PA4736, DUF2845 domain-containing protein in Pseudomonas aeruginosa

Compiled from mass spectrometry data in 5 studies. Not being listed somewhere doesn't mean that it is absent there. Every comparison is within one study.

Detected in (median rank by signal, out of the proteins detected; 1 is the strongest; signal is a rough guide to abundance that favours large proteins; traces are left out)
  cultured cells (Pseudomonas aeruginosa with Pseudomonas phage WCHPA-P1) — no. 1400 of 3400 (1 study)
  cultured cells — no. 2000 of 3800 (4 studies, 1100 to 2300)

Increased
  Pseudomonas aeruginosa PAO1 cells | 10 µM D3 vs DMSO | 1.8-fold (n=4)